trpE – Anthranilate synthase component 1, Escherichia coli

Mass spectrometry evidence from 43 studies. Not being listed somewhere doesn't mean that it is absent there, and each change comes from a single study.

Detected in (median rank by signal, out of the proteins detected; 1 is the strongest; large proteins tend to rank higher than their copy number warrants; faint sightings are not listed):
* adhered cells | no. 250 of 1000 (1 study)
* cultured cells | no. 520 of 1700 (35 studies, middle half 320 to 810)
* biofilm | no. 1100 of 2000 (2 studies, 1000 to 1200)

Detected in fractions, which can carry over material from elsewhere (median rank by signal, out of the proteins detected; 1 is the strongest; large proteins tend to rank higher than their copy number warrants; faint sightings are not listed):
* cultured cells, protein aggregates | no. 42 of 2400 (1 study)
* culture medium (Escherichia phage lambda with Escherichia coli) | no. 210 of 1500 (1 study)
* cultured cells, soluble fraction | no. 340 of 2100 (1 study)
* cultured cells, membranes | no. 280 of 1300 (1 study)
* cultured cells, soluble high molecular weight fraction | no. 360 of 1800 (1 study)

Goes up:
* Escherichia coli K-12 cultures grown in LB; carbon starvation (4 h in M9 salts without carbon) vs exponential growth in LB: 4.5x (n=2)
* Escherichia coli K-12 DH5α cells grown in M9LB medium; early stationary phase vs exponential phase: 4.5x (n=3)
* OOPS interphase (protein-RNA adducts) from UV-cross-linked Escherichia coli K-12 DH5α cells grown in M9LB medium; early stationary phase vs exponential phase: 2.7x (n=3)
* Escherichia coli K-12 MG1655 cells grown in Gutnick minimal medium and nitrogen-starved for 24 h; hfq deletion vs wild type: 2.2x (n=3)
* Escherichia coli K-12 MG1655 cultures in minimal medium; 0.45 mM glyphosate from start (chronic) vs vehicle control: 1.6x (n=3)
* Escherichia coli K-12 MG1655 cultures in minimal medium; 0.95 mM glyphosate from start (chronic) vs vehicle control: 8.6x (n=3)
* Escherichia coli K-12 MG1655 cultures in minimal medium; 0.95 mM glyphosate added at 4 h (acute) vs vehicle control: 3.2x (n=3)
* engineered formatotrophic Escherichia coli K4 strains carrying the mevalonate pathway plasmid; evolved K4Me1 vs K4e parental strain, during mevalonate production: 1.5x (n=4)
* Escherichia coli BW25113 cells grown in M9 minimal medium; glucose plus casamino acids vs glucose only, wild type: 2.6x (n=3)
* Escherichia coli BW25113 cells grown in M9 minimal medium; glucose plus casamino acids vs glucose only, argR deletion: 2.6x (n=3)
* Escherichia coli cells grown in M9 minimal medium; glucose plus casamino acids vs glucose only, strain LY177: 3.3x (n=3)

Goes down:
* Escherichia coli K-12 cells; editing-deficient IleRS vs wild-type IleRS, both with clpB deletion and valine added: 1.6x (n=4)
* Escherichia coli K-12 cells growing in LB; 90 min outgrowth vs stationary phase (0 min): 5.6x (n=2)
* Escherichia coli K-12 DH5α cells grown in M9LB medium; exponential phase vs lag phase: 2.5x (n=3)
* Escherichia coli ATCC 25922 grown to early stationary phase in Mueller-Hinton broth; nitroxoline-resistant mutant M1 vs wild type: 10x (n=4)
* Escherichia coli ATCC 25922 grown to early stationary phase in Mueller-Hinton broth; nitroxoline-resistant mutant M7 vs wild type: 5.6x (n=4)
* Escherichia coli ATCC 25922 grown to early stationary phase in Mueller-Hinton broth; nitroxoline-resistant mutant M10 vs wild type: 4.8x (n=4)
* Escherichia coli cells grown in M9 minimal medium; strain LY177 vs strain BW25113, both in glucose: 2.7x (n=3)
* Escherichia coli BW25113 cells grown in Mueller Hinton broth, stationary phase; tolC ybjP double deletion vs wild type, stationary phase: 1.7x (n=3)
* soluble fraction of E. coli delta metC cells grown in minimal medium to stationary phase; Resc4 expression vs natural metC expression: 1.6x (n=3)
* engineered E. coli strain MX203 cultures; 0.05 mM IPTG vs no IPTG, phaB plasmid: 3.6x (n=3)
* engineered E. coli strain MX203 cultures; 0.5 mM IPTG vs no IPTG, phaB plasmid: 7.3x (n=3)

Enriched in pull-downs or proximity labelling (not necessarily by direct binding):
* probe-labelled proteins enriched from live Escherichia coli K12 ΔpdxJ cells; PL8 probe enrichment vs DMSO: 2.1x (n=3)